## Proteome of skin from untreated juvenile tiger pufferfish (Takifugu rubripes) (rows 1–537 of 5909)

Skin was collected from 8-month-old tiger pufferfish that served as untreated controls in a study of how the fish respond to tetrodotoxin. Tetrodotoxin is a sodium-channel-blocking neurotoxin. Pufferfish accumulate it and store it in tissues including the skin, where it is thought to act as a chemical defence.

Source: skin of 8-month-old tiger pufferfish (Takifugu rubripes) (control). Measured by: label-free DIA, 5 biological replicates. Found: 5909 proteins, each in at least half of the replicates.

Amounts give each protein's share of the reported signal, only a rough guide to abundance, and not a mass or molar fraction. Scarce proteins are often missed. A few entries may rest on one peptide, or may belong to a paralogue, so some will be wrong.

gene_or_accession	protein_name	abundance (%)
LOC101063107	Collagen alpha-1(I) chain-like	14
col1a2	Collagen, type I, alpha 2	9.7
LOC101076114	Alpha-1 type I collagen	5.1
acta1b/acta1a	Actin, alpha skeletal muscle B	4.6
apoA-I	Apolipoprotein A-I	3.6
LOC101080150	Mimecan	3.4
lum	Lumican	2.6
apo14kDa	14kDa apolipoprotein	1.9
A0A3B5K0Z4	Myosin, light chain 1, alkali	1.7
A0A674NC37	Myosin light chain, phosphorylatable, fast skeletal muscle a	1.4
LOC101077438	Intermediate filament protein ON3-like	1.2
A0A674MEM5	Serotransferrin	1.1
LOC101062818	Keratin, type I cytoskeletal 13-like	1
actba/actbb/actbc	Actin, cytoplasmic 1	0.94
TPM4-1	Tropomyosin alpha-4 chain	0.83
Wap65-2	Hemopexin	0.71
LOC101068156	Histone H4	0.7
HBB	Hemoglobin beta subunit	0.6
LOC101075392	Histone H2A	0.57
LOC101063377	Decorin	0.52
Q805E0	Skin mucus lectin	0.5
TPM3	Tropomyosin 3	0.48
LOC115249952	Keratin, type I cytoskeletal 13-like	0.46
dpt	Dermatopontin	0.45
LOC101063946	Galectin	0.45
H2SV16	Cystatin domain-containing protein	0.44
gapdh	Glyceraldehyde-3-phosphate dehydrogenase	0.41
LOC101066100	Keratin, type II cytoskeletal 8-like	0.39
A0A674PGW9	Catechol-O-methyltransferase domain containing 1	0.38
A0A3B5KET7	Sushi domain-containing protein	0.37
TPM2	Tropomyosin beta chain	0.36
TPM1-1	Skeletal muscle tropomyosin1-1	0.35
LOC101062743	Four and a half LIM domains protein 2	0.34
LOC777982	Myosin heavy chain, fast skeletal muscle	0.31
LOC101068629	Histone H2A	0.31
PRELP	Proline/arginine-rich end leucine-rich repeat protein	0.3
ahnak	AHNAK nucleoprotein	0.28
LOC101069545	Keratin, type I cytoskeletal 13-like	0.27
c9	Complement component C9	0.26
ef-1a	Elongation factor 1-alpha	0.25
MYL3	Myosin light chain 4-like	0.24
LOC101075346	Thioredoxin domain-containing protein	0.24
NARS1	Asparagine--tRNA ligase, cytoplasmic	0.24
LOC101069204	Peptidyl-prolyl cis-trans isomerase	0.23
ahsg2	Alpha-2-HS-glycoprotein 2	0.22
ywhaq	Tyrosine 3-monooxygenase/tryptophan 5-monooxygenase activation protein theta	0.22
anxa10	Annexin	0.22
LOC497187	IF rod domain-containing protein	0.21
TUBB4B	Tubulin beta chain	0.2
A0A674NMQ1	Fructose-bisphosphate aldolase	0.2
A0A674MD19	Collagen, type VI, alpha 3	0.2
LOC105419951	Bulb-type lectin domain-containing protein	0.19
COL6A1	Collagen, type VI, alpha 1	0.19
A0A674ML75	Scinderin like b	0.19
fhl1	Four and a half LIM domains 1	0.19
LOC101077253	Glyceraldehyde-3-phosphate dehydrogenase	0.18
HBA3	Hemoglobin, alpha embryonic 5	0.18
LOC101075579	Mimecan	0.17
TNNC2	Troponin C, skeletal muscle	0.17
LOC101076887	creatine kinase	0.17
A0A674P8J8	Parvalbumin	0.16
eno3	Beta-enolase	0.16
LOC101062247	Troponin I, fast skeletal muscle-like	0.16
myl2a	Myosin, light chain 2b, regulatory, cardiac, slow	0.16
A0A3B5JV61	Tubulin, alpha 8 like 3	0.15
ITIH3	Inter-alpha-trypsin inhibitor heavy chain 3	0.15
fgb	Fibrinogen beta chain	0.15
LOC101066271	Uncharacterized LOC101066271	0.15
dstn	Destrin, actin depolymerizing factor	0.14
LOC101067074	Kininogen	0.14
MYHM86-1	Myosin heavy chain	0.14
si:ch211-105c13.3	EF-hand domain-containing protein	0.14
COL6A2	Collagen alpha-2(VI) chain	0.14
MYH	Myosin heavy chain	0.14
LOC101073758	Serpin domain-containing protein	0.14
hspa8	Heat shock protein family A (Hsp70) member 8	0.13
LOC101077669	creatine kinase	0.13
LOC101067448	14-3-3 protein beta/alpha-1	0.13
LOC105419466	Cystatin-B-like	0.13
TPM1	Tropomyosin 1	0.13
LOC101071543	Inositol-1-monophosphatase	0.12
LOC101061990	Tubulin alpha chain	0.12
LOC101080022	Fetuin-B-like	0.12
lect2	Leukocyte cell derived chemotaxin 2	0.11
LOC101076397	Microfibril-associated glycoprotein 4-like	0.11
LOC100462944	Myosin-7	0.11
LOC101062528	Myosin light polypeptide 6-like	0.11
LOC101068488	Calmodulin 3	0.11
agr2	Anterior gradient 2, protein disulphide isomerase family member	0.11
A0A3B5JVC6	ATP synthase subunit beta	0.11
A0A674PRR4	Transferrin-a	0.11
EIF6	Eukaryotic translation initiation factor 6	0.1
col5a2	Collagen type V alpha 2 chain	0.1
A0A3B5K6W4	Bulb-type lectin domain-containing protein	0.1
LOC101064556	Coiled-coil domain-containing protein 8 homolog	0.1
A0A3B5K9G0	Uncharacterized protein	0.1
LOC115246811	Keratin, type I cytoskeletal 18-like	0.097
H2S6Y9	Ig-like domain-containing protein	0.095
tpm4-2	Tropomyosin4-2	0.095
actn3	Actinin alpha 3	0.093
c3	Complement C3	0.092
eno1	phosphopyruvate hydratase	0.09
LOC101069440	Uncharacterized oxidoreductase YjmC-like	0.089
P61944	Lysozyme C	0.089
A0A3B5K721	Annexin	0.088
TNNT3	Troponin T, fast skeletal muscle isoforms-like	0.084
LOC105418152	Sushi domain-containing protein	0.083
rps27a	Ubiquitin-ribosomal protein eS31 fusion protein	0.08
LOC101061450	Myosin light chain 3	0.079
LOC101070744	Grancalcin-like	0.078
LOC115250409	Protein S100	0.078
A0A3B5JY84	Profilin	0.077
COL6A6	Collagen, type VI, alpha 4a	0.077
pdia3	Protein disulfide-isomerase	0.077
LOC115247999	Sushi domain-containing protein	0.076
LOC101064923	Haptoglobin-like	0.076
LOC115246463	Triosephosphate isomerase	0.076
LOC101077508	Keratocan	0.073
desmin-2	Desmin	0.073
LOC101069540	Complement factor B-like	0.072
LOC101070209	Serpin B6	0.071
cfl1	Cofilin 1	0.071
fgg	Fibrinogen gamma chain	0.071
rps3	DNA-(apurinic or apyrimidinic site) lyase	0.07
A0A674NZK0	Si:dkey-103j14.5	0.07
AK1	Adenylate kinase isoenzyme 1	0.069
RAB8A	RAB8A, member RAS oncogene family	0.068
A0A674NH30	Metalloendopeptidase	0.066
LOC101070032	Tropomyosin alpha-4 chain-like	0.066
atp5f1a	ATP synthase subunit alpha	0.065
LOC101071592	Fatty acid-binding protein, heart	0.064
COL12A1	Collagen, type XII, alpha 1a	0.064
LOC101076770	Disabled homolog 2-interacting protein-like	0.063
COL5A1	Collagen alpha-1(XI) chain-like	0.063
H2RSX7	Collagen, type XI, alpha 1a	0.063
eef2	Eukaryotic translation elongation factor 2	0.063
LOC105416334	Si:ch1073-126c3.2	0.062
APOH	Beta-2-glycoprotein 1	0.062
LOC101077527	Nucleoside diphosphate kinase	0.062
A0A674MPZ7	Thioredoxin domain-containing protein	0.061
A0A674N1P3	Metalloendopeptidase	0.061
cirbp	Cold inducible RNA binding protein	0.06
A0A674ML62	Ig-like domain-containing protein	0.06
LOC101067487	Leucine-rich alpha-2-glycoprotein-like	0.06
pgk1	Phosphoglycerate kinase	0.059
lcp1	Lymphocyte cytosolic protein 1	0.059
A0A674NJE8	Myosin binding protein C, slow type	0.058
tagln	Transgelin	0.057
farsb	Elongation factor 1-beta	0.057
ywhaz	Tyrosine 3-monooxygenase/tryptophan 5-monooxygenase activation protein zeta	0.057
POSTN	Periostin	0.057
A0A674NQN1	Inter-alpha-trypsin inhibitor heavy chain H3-like	0.057
anxa4	Annexin	0.056
LOC101068194	Alpha-2-antiplasmin-like	0.056
TBC1D24	TBC1 domain family member 24	0.055
LOC101071446	Type-4 ice-structuring protein LS-12-like	0.055
LOC101063034	Serine protease inhibitor 2.1-like	0.055
LOC101071818	Fibronectin	0.054
A0A3B5K2E7	Bulb-type lectin domain-containing protein	0.054
LOC445899	Pyruvate kinase	0.053
H2TRF6	L-lactate dehydrogenase	0.053
LOC101062348	Guanine nucleotide-binding protein G(I)/G(S)/G(T) subunit beta-1	0.052
A0A674N9K1	GTP-binding nuclear protein Ran	0.052
gsn	Gelsolin	0.051
EPPK1	Epiplakin 1	0.05
LOC101062217	Myosin regulatory light polypeptide 9	0.049
LOC101077352	Keratin, type I cytoskeletal 17-like	0.049
A0A674MS37	Heat shock protein 90, alpha (cytosolic), class A member 1, tandem duplicate 1	0.049
LOC101063400	Complement C3-like	0.049
H2TGQ9	Protein AMBP	0.049
rbp4	Retinol binding protein 4	0.049
Q6IMN9	Angiotensinogen	0.049
LOC101062746	Four and a half LIM domains protein 2-like	0.046
GSTM4	Glutathione S-transferase	0.046
LOC101070023	Complement factor D-like	0.046
F2	Prothrombin	0.045
LOC105418980	Uncharacterized LOC105418980	0.045
A0A3B5K526	S100/CaBP-9k-type calcium binding subdomain domain-containing protein	0.045
vat1	Vesicle amine transport 1	0.045
FLNC	Filamin-C-like	0.044
LOC101066482	Rab GDP dissociation inhibitor	0.044
LOC101061690	Phosphoglycerate mutase	0.044
LOC101066900	Actin-related protein 2/3 complex subunit 4	0.044
A0A0H5B137	Pufferfish saxitoxin and tetrodotoxin binding protein type 2_1_8	0.044
col4a5	Collagen type IV alpha 5 chain	0.043
plg	Plasminogen	0.043
cap1	Adenylyl cyclase-associated protein	0.043
H2TPS0	Antithrombin III	0.043
LOC101075981	Fructose-bisphosphate aldolase	0.042
LOC101070107	Ig-like domain-containing protein	0.042
LOC101072457	Glutathione S-transferase	0.042
LOC101063934	Annexin	0.042
RPSA	Small ribosomal subunit protein uS2	0.041
LOC101078653	14-3-3 protein gamma-1-like	0.041
pter	Phosphotriesterase-related protein	0.041
A0A674NEI0	Membrane-organizing extension spike protein	0.041
hspb1	Heat shock protein beta-1	0.041
A0A3B5JZX8	Uncharacterized protein	0.04
nme3	Nucleoside diphosphate kinase	0.04
psme1	Proteasome activator complex subunit 1	0.04
LOC101076045	Isocitrate dehydrogenase	0.04
LOC101068021	Calpain small subunit 1-like	0.039
hspa5	78 kDa glucose-regulated protein	0.039
asns	Asparagine synthetase [glutamine-hydrolyzing]	0.039
prdx5	Peroxiredoxin-5	0.038
SRL	Sarcalumenin-like	0.038
rab11a	Ras-related protein Rab-11A	0.038
apoE2	Apolipoprotein E2	0.038
rpl12	Large ribosomal subunit protein uL11	0.038
LOC777991	Myosin-9	0.038
A0A674MTR1	Prosaposin	0.037
LOC101061570	Troponin T, fast skeletal muscle isoforms-like	0.037
dhrs7c	Dehydrogenase/reductase 7C	0.037
rack1	Small ribosomal subunit protein RACK1	0.037
LOC101069346	Calcium-transporting ATPase	0.037
A0A674MXR8	S-(hydroxymethyl)glutathione dehydrogenase	0.036
MYHM2126-1	Myosin heavy chain	0.036
park7	protein deglycase	0.036
A0A3B5JVD9	Protein phosphatase 1A	0.036
A0A674PDY5	Small ribosomal subunit protein uS8	0.035
ppib	Peptidyl-prolyl cis-trans isomerase	0.035
LOC101078241	Ependymin-like	0.035
ahcy	Adenosylhomocysteinase	0.035
LOC777993	Myosin-16	0.035
LOC101067763	Tubulin alpha chain	0.034
LOC101075231	Collagen alpha-6(IV) chain	0.034
A0A674MU10	PLA2c domain-containing protein	0.034
A0A3B5K221	Transketolase	0.034
LOC101065135	14-3-3 protein epsilon	0.034
LOC101068299	Protein S100	0.034
LOC101070117	Rho-related GTP-binding protein RhoA-C-like	0.034
ACTN4	Alpha-actinin-4	0.033
DDX39A	RNA helicase	0.033
A0A3B5JXD0	Cytidine deaminase	0.033
pygl	Alpha-1,4 glucan phosphorylase	0.033
tgfbi	Transforming growth factor-beta-induced protein ig-h3	0.033
LOC101066844	Inosine-uridine preferring nucleoside hydrolase-like	0.033
hspe1	10 kDa heat shock protein, mitochondrial	0.033
rplp2	Large ribosomal subunit protein P2	0.033
LOC101071997	Rab GDP dissociation inhibitor	0.033
LOC101079067	Myosin regulatory light chain 2, smooth muscle minor isoform	0.033
A0A674MA08	Tubulin/FtsZ GTPase domain-containing protein	0.032
LOC105418898	Trypsin-1-like	0.032
s100v2	S100/CaBP-9k-type calcium binding subdomain domain-containing protein	0.032
LOC101065558	Guanine nucleotide-binding protein subunit alpha-13	0.032
A0A674MGL2	Major histocompatibility complex class I protein	0.032
rps7	Small ribosomal subunit protein eS7	0.031
A0A3B5KG01	Macroglobulin domain-containing protein	0.031
eif4a2	Eukaryotic initiation factor 4A-II	0.031
naca	Nascent polypeptide associated complex subunit alpha	0.031
cotl1	Coactosin like F-actin binding protein 1	0.031
capzb	F-actin-capping protein subunit beta	0.031
rps10	Ribosomal protein S10	0.031
lmnb2	Lamin B2	0.031
A0A674MEK5	Annexin	0.031
A0A674N5P3	LRRCT domain-containing protein	0.031
LOC101077875	14-3-3 protein epsilon	0.03
DBI	Diazepam binding inhibitor, acyl-CoA binding protein	0.03
LOC101065443	Protein S100	0.03
LOC101066425	Glycerol-3-phosphate dehydrogenase	0.03
flot1	Flotillin	0.03
H2V7L4	LRRCT domain-containing protein	0.03
LOC101065506	chitinase	0.03
mdh1	Malate dehydrogenase	0.029
cdkn2a/b	Cyclin-dependent kinase inhibitor 2A/B (p15, inhibits CDK4)	0.029
got2	Aspartate aminotransferase	0.029
LOC101066520	Peptidyl-prolyl cis-trans isomerase	0.029
A0A674MBZ0	Protein disulfide-isomerase	0.029
pkm	Pyruvate kinase	0.029
LOC101062786	Tetraspanin	0.029
LOC101062272	ferroxidase	0.029
LOC115249556	Tumor-associated calcium signal transducer 2-like	0.029
cox4i1	Cytochrome c oxidase subunit 4	0.029
LOC101076676	Putative aminopeptidase W07G4.4	0.029
A0A674MHH4	Plastin-3	0.029
LOC101064450	Parvalbumin	0.028
LOC101077558	40S ribosomal protein S27	0.028
CAPN2	Calpain-2 catalytic subunit-like	0.028
A0A674MEY1	NACHT domain-containing protein	0.028
LOC101070853	Alpha-2-macroglobulin-like protein 1	0.028
A0A3B5KGC2	Ubiquitin-conjugating enzyme E2 variant 2	0.028
H2SPL5	Prothrombin	0.028
rps21	40S ribosomal protein S21	0.028
Q98897	Heat shock protein family A (Hsp70) member 2	0.028
HSPA2	Heat shock protein family A (Hsp70) member 2	0.028
rps28	Small ribosomal subunit protein eS28	0.028
RAC1	Rac family small GTPase 1	0.028
LOC115248282	Serpin B6	0.028
LOC101069445	Protein NDRG1	0.028
ldb3a	LIM domain binding 3a	0.028
LOC101071916	Myosin regulatory light chain 2, ventricular/cardiac muscle isoform-like	0.028
NID1	Nidogen 1a	0.028
rpl22	Large ribosomal subunit protein eL22	0.027
LOC101062063	Betaine--homocysteine S-methyltransferase 1	0.027
rps14	Small ribosomal subunit protein uS11	0.027
actr3	Actin-related protein 3	0.027
LOC101077453	Calsequestrin	0.027
rpl17	Large ribosomal subunit protein uL22	0.027
H2S3R3	Immunoglobulin V-set domain-containing protein	0.027
atp5f1c	ATP synthase subunit gamma	0.027
LOC101078646	Apolipoprotein D	0.027
LOC101061501	Small ribosomal subunit protein uS7	0.026
A0A674N9E6	Metavinculin	0.026
LOC105416260	Deoxynucleoside triphosphate triphosphohydrolase SAMHD1	0.026
rbm12	RNA binding motif protein 12	0.026
A0A674N9S5	Keratin 18a, tandem duplicate 1	0.026
capza2	F-actin-capping protein subunit alpha	0.026
LOC101076976	Heat shock protein HSP 90-beta	0.026
H2RMD1	40S ribosomal protein S25	0.026
ptgr1	Prostaglandin reductase 1	0.026
CALR3	Calreticulin	0.026
hsp90b1	Endoplasmin	0.026
LOC101075286	Alpha-actinin-1	0.026
rpl30	Large ribosomal subunit protein eL30	0.026
LOC101070080	small monomeric GTPase	0.026
isoc2	Isochorismatase domain containing 2	0.026
ITGB1	Integrin subunit beta 1	0.026
LOC101067231	Phosphoglycerate mutase	0.026
A0A0A8JCK0	Immunoglobulin heavy variable 6-1	0.026
A0A674MNH9	Sushi domain-containing protein	0.026
LOC105418703	Myosin-11-like	0.026
LOC101063521	Histone H3	0.026
LOC115246453	Profilin	0.025
A0A674NUP4	Uncharacterized protein	0.025
ndufab1	Acyl carrier protein	0.025
A0A3B5KV37	Ig-like domain-containing protein	0.025
EHD2	EH domain containing 2	0.025
LOC101070983	14-3-3 protein beta/alpha-A-like	0.025
A0A3B5K7A5	Wu:fj16a03	0.025
MMPF3	Peptidase metallopeptidase domain-containing protein	0.025
qars1	glutamine--tRNA ligase	0.025
prdx1	Peroxiredoxin-1	0.025
ARF1	ADP-ribosylation factor	0.025
LOC101076986	Peroxiredoxin-6	0.025
LOC101077373	Lamin-A	0.025
A0A3B5K3K1	Ras-related protein Rab-1A	0.025
LOC101075172	Erythrocyte band 7 integral membrane protein-like	0.025
msra	peptide-methionine (S)-S-oxide reductase	0.024
rps12	40S ribosomal protein S12	0.024
srsf5	Serine and arginine rich splicing factor 5	0.024
vcp	Transitional endoplasmic reticulum ATPase	0.024
rplp0	60S acidic ribosomal protein P0	0.024
dpep1	Dipeptidase	0.024
lamp2	Lysosomal associated membrane protein 2	0.024
mtpn	Myotrophin	0.024
LOC101067543	Nucleoside diphosphate kinase B	0.024
cbr1	carbonyl reductase (NADPH)	0.024
psma1	Proteasome subunit alpha type	0.024
atp5meb	ATP synthase subunit e, mitochondrial	0.023
pdlim3	PDZ and LIM domain protein 3	0.023
cald1a	Caldesmon 1b	0.023
CNN3	Calponin	0.023
ASS1	Argininosuccinate synthase	0.023
LOC101062215	Inactive carboxypeptidase-like protein X2	0.023
eef1g	Eukaryotic translation elongation factor 1 gamma	0.023
A0A674MD16	Annexin	0.023
rpl4	Ribosomal protein L4	0.023
ANPEP	Aminopeptidase	0.023
A0A674P4S5	Uncharacterized protein	0.023
P61133	Lysozyme g	0.023
arpc5	Actin-related protein 2/3 complex subunit 5	0.023
b2m	Beta-2-microglobulin	0.023
LOC105418151	Sushi domain-containing protein	0.022
LOC101077399	LIM and SH3 domain protein 1	0.022
LOC101072733	ATP synthase subunit g, mitochondrial-like	0.022
A0A3B5KCC2	GDP-mannose 4,6-dehydratase	0.022
MYH9	Myosin-9	0.022
H2S2N6	Glucose-6-phosphate isomerase	0.022
A0A3B5K6L6	Heat shock protein family A (Hsp70) member 1B	0.022
suclg2	Succinate--CoA ligase	0.022
pds5a	PDS5 cohesin associated factor A	0.022
A0A674MAU4	Ig-like domain-containing protein	0.022
LOC105416726	Microfibrillar-associated protein 2-like	0.022
rpl11	Large ribosomal subunit protein uL5	0.021
LOC101076529	Ras-related protein rab7	0.021
LOC101063283	Tubulin alpha chain	0.021
serpind1	Serpin family D member 1	0.021
ANTs6	ADP/ATP translocase	0.021
c4	Complement C4	0.021
A0A3B5JY13	small monomeric GTPase	0.021
klhl41a	Kelch-like family member 41a	0.021
LOC101074510	Alpha-1,4 glucan phosphorylase	0.021
rpl18	Ribosomal protein L18	0.021
WDR1	WD repeat domain 1	0.02
A0A674P1K0	Galectin	0.02
rpl9	Large ribosomal subunit protein uL6	0.02
atp5pb	ATP synthase subunit b	0.02
LOC101075460	Carbonic anhydrase	0.02
LOC101069446	Fatty acid-binding protein, heart-like	0.02
LOC101072908	peptidylprolyl isomerase	0.02
LOC101066303	EF-hand domain-containing protein D1	0.02
A0A674P9H6	Calpastatin	0.02
LOC101072985	Hyaluronan-binding protein 2-like	0.02
LGALS4	Galectin	0.02
PRDX2	Peroxiredoxin-2	0.02
A0A674NF20	Tripeptidyl-peptidase 1	0.02
H2SLJ0	Cleavage and polyadenylation-specific factor 3-like protein	0.02
fkl	Kalliklectin	0.02
ctsc	Dipeptidyl peptidase 1	0.02
A0A3B5K738	Tubulin beta chain	0.02
ACTR2	Actin-related protein 2	0.02
LOC101063869	Pentraxin family member	0.02
LOC101078378	Plectin-like	0.02
LOC101068320	Aldehyde dehydrogenase family 9 member A1	0.02
A0A674PMF3	G domain-containing protein	0.019
acap2	Arf-GAP with coiled-coil, ANK repeat and PH domain-containing protein	0.019
CAPNS1	Calpain small subunit 1	0.019
fbl	rRNA 2'-O-methyltransferase fibrillarin	0.019
sh3bgrl3	SH3 domain-binding glutamic acid-rich-like protein 3	0.019
A0A674P3D9	Si:dkey-103j14.5	0.019
LOC101066490	Cathepsin S	0.019
rps2	Small ribosomal subunit protein uS5	0.019
ARHGDIA	Rho GDP-dissociation inhibitor 1	0.019
parp3	Poly [ADP-ribose] polymerase	0.019
A0A674MSX5	Periostin, osteoblast specific factor b	0.019
PSMA4	Proteasome subunit alpha type	0.019
LOC101068529	Protein S100-A6-like	0.019
cav1	Caveolin-1	0.019
A0A674M8W2	Desmin	0.019
A0A674M9F7	Small ribosomal subunit protein eS19	0.019
H2V5W4	PLA2c domain-containing protein	0.019
LOC101068996	Ubiquitin-conjugating enzyme E2 N	0.019
LOC101062556	EH domain-containing protein 1-like	0.019
LOC115248527	Alcohol dehydrogenase 1	0.019
LOC101066563	Mitogen-activated protein kinase	0.019
LOC115247917	Muscle-restricted coiled-coil protein	0.018
ncl	Nucleolin	0.018
LOC101076362	Dihydropyrimidinase-related protein 3	0.018
A0A674PRW8	Beta-2-glycoprotein 1	0.018
GPX4	Glutathione peroxidase	0.018
ak2	Adenylate kinase 2, mitochondrial	0.018
TNNI1	Troponin I type 1a (skeletal, slow)	0.018
LOC101071548	Uncharacterized LOC101071548	0.018
A0A674MXW6	peptidylprolyl isomerase	0.018
BRSK2	BR serine/threonine kinase 2	0.018
LOC101076640	Sulfurtransferase	0.018
atp5f1d	ATP synthase F1 subunit delta	0.018
LOC101068145	Cell division control protein 42 homolog	0.018
H2U0M3	40S ribosomal protein S26	0.018
LOC101079931	Junction plakoglobin-like	0.018
rps9	Small ribosomal subunit protein uS4	0.018
LOC101071044	Fibulin-1-like	0.018
atp5f1e	ATP synthase F1 subunit epsilon	0.017
LOC101069732	Voltage-dependent anion-selective channel protein 2	0.017
LOC101073150	Proteasome subunit alpha type	0.017
LOC101070095	Annexin	0.017
LOC101078984	Acidic leucine-rich nuclear phosphoprotein 32 family member	0.017
capg	Capping actin protein, gelsolin like	0.017
A0A3B5K7T4	Transaldolase	0.017
rps3a	Small ribosomal subunit protein eS1	0.017
psma5	Proteasome subunit alpha type	0.017
CPZ	Carboxypeptidase Z	0.017
IGFALS	Insulin like growth factor binding protein acid labile subunit	0.017
LOC101076595	Calpain-2 catalytic subunit	0.017
LOC101065361	Carcinoembryonic antigen-related cell adhesion molecule 5-like	0.017
A0A3B5JZV9	Guanine nucleotide-binding protein G(i) subunit alpha-2	0.017
A0A3B5K6D8	Ig-like domain-containing protein	0.017
LOC105417669	Anionic trypsin-2-like	0.017
A0A674NJJ3	Desmin b	0.017
H2AZ1	Histone H2A	0.017
hspd1	60 kDa heat shock protein, mitochondrial	0.017
rpl31	Large ribosomal subunit protein eL31	0.017
A0A674N845	Aldo-keto reductase family 1 member B1	0.017
hexb	Beta-hexosaminidase	0.016
anp32a	Acidic leucine-rich nuclear phosphoprotein 32 family member	0.016
A0A674MAK6	Microfibril associated protein 4	0.016
A0A3B5KH68	Medium-chain specific acyl-CoA dehydrogenase, mitochondrial	0.016
LOC101061350	Annexin	0.016
COX5A	Cytochrome c oxidase subunit 5A, mitochondrial	0.016
LOC101066755	Caveolae-associated protein 1-like	0.016
LOC101064621	Tryptase-2-like	0.016
aldh7a1	Aldehyde dehydrogenase 7 family, member A1	0.016
cct4	T-complex protein 1 subunit delta	0.016
hnrnpaba	Heterogeneous nuclear ribonucleoprotein A/Ba	0.016
LOC100049642	Flotillin	0.016
LOC101065820	Glutathione S-transferase A-like	0.016
A0A3B5KBD4	Granulin b	0.016
CLTC	Clathrin heavy chain	0.016
A0A3B5KFQ4	Glucose-6-phosphate isomerase	0.016
arpc2	Arp2/3 complex 34 kDa subunit	0.016
rps6	40S ribosomal protein S6	0.016
pebp1	Phosphatidylethanolamine binding protein 1	0.016
LOC101064033	Complement factor B-like	0.016
A0A6D2W592	Plakophilin 3	0.016
LOC101064670	F-box only protein 50-like	0.016
H2S9M4	Glutamate dehydrogenase	0.016
LOC101062626	Caspase-1-like	0.016
myh6	Myosin, heavy chain 6, cardiac muscle, alpha	0.016
rps18	Small ribosomal subunit protein uS13	0.016
A0A674PK40	40S ribosomal protein S8	0.016
A0A674MBK0	Protein phosphatase 2, regulatory subunit A, beta a	0.016
H2V135	NHP2-like protein 1	0.016
LOC101064314	Caveolae-associated protein 2-like	0.016
RPL27A	Large ribosomal subunit protein uL15	0.016
proc	Vitamin K-dependent protein C	0.016
pdia6	Protein disulfide-isomerase A6	0.016
tpd52l2	TPD52 like 2	0.016
A0A674NAM7	Rho GDP-dissociation inhibitor 1	0.016
LOC101066261	Cathepsin K	0.015
prph	Peripherin	0.015
LOC101077726	Calpain-5-like	0.015
LOC101074783	Serine/threonine-protein phosphatase	0.015
serpinf2b	Serpin domain-containing protein	0.015
A0A674MNX7	Complement component 7b	0.015
pdia4	Protein disulfide-isomerase A4	0.015
LOC101071407	B-cadherin-like	0.015
dbnl	Drebrin like	0.015
slc25a24	Solute carrier family 25 member 24	0.015
atp5po	ATP synthase subunit O, mitochondrial	0.015
sars1	serine--tRNA ligase	0.015
atp5mf	ATP synthase subunit f, mitochondrial	0.015
phb	Prohibitin 1	0.015
eif4a3	RNA helicase	0.015
A0A674MB91	Lysozyme g	0.015
cct2	T-complex protein 1 subunit beta	0.015
ATP1A1	Sodium/potassium-transporting ATPase subunit alpha	0.015
LOC101067942	Large ribosomal subunit protein uL24	0.015
mif	Macrophage migration inhibitory factor	0.015
tnnc1	Troponin C, slow skeletal and cardiac muscles	0.015
selenoj	Selenoprotein J	0.015
serpinh1	Serpin H1	0.015
fbln5	Fibulin-5	0.015
ctsz	cathepsin X	0.015
tln1	Talin 1	0.015
A0A674MB30	NACHT domain-containing protein	0.015
rpl7	Large ribosomal subunit protein uL30	0.015
NID2	Nidogen 2a (osteonidogen)	0.015
LOC101078763	Sodium/potassium-transporting ATPase subunit alpha	0.015
atp5pf	ATP synthase-coupling factor 6, mitochondrial	0.015
LOC101069747	Collagen alpha-1(XVIII) chain-like	0.014
SPTBN1	Spectrin beta chain	0.014
LOC101078254	Endonuclease domain-containing 1 protein-like	0.014
A0A674NMJ7	PDZ and LIM domain 5a	0.014
sptan1	Spectrin alpha, non-erythrocytic 1	0.014
A0A3B5K5D8	Alkaline phosphatase	0.014
copb1	Coatomer subunit beta	0.014
A0A674MP32	peptidylprolyl isomerase	0.014

Type I collagen chains and small leucine-rich proteoglycans such as mimecan, lumican, decorin and PRELP dominate, reflecting the fibrous dermis. Epidermal keratins, skin mucus lectin and galectin represent the mucus-secreting epidermis. Skeletal muscle actin, myosin light chains and tropomyosins indicate muscle attached to the dissected skin, and hemoglobin and apolipoproteins come from blood and plasma.